Macaca mulatta CNRIP1 – CB1 cannabinoid receptor-interacting protein 1 [F7G8D9]

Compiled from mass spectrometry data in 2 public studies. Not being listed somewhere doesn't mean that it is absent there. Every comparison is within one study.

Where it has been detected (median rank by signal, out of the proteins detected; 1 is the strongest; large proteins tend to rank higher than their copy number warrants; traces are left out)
supramarginal gyrus  no. 360 of 6200 (1 study)
frontal pole  no. 380 of 6000 (1 study)
hypothalamus  no. 410 of 6100 (1 study)
dorsolateral prefrontal cortex  no. 180 of 1100 (1 study)
superior temporal gyrus  no. 480 of 6000 (1 study)
hippocampus  no. 530 of 5800 (1 study)
entorhinal cortex  no. 280 of 1300 (1 study)
primary visual cortex  no. 330 of 1200 (1 study)
ovary  no. 1000 of 4400 (1 study)
uterus  no. 1100 of 4800 (1 study)
carotid artery  no. 1500 of 4500 (1 study)
aortic arch  no. 1600 of 4800 (1 study)
adrenal gland  no. 2300 of 7100 (1 study)
fallopian tube  no. 2200 of 6400 (1 study)
spleen  no. 2300 of 6400 (1 study)
cecum  no. 2400 of 6500 (1 study)
lung  no. 2400 of 6200 (1 study)
femoral vein  no. 1900 of 3300 (1 study)
femoral artery  no. 2200 of 3500 (1 study)
duodenum  no. 3300 of 5900 (1 study)
pituitary gland  no. 3700 of 7200 (1 study)
kidney  no. 3500 of 5900 (1 study)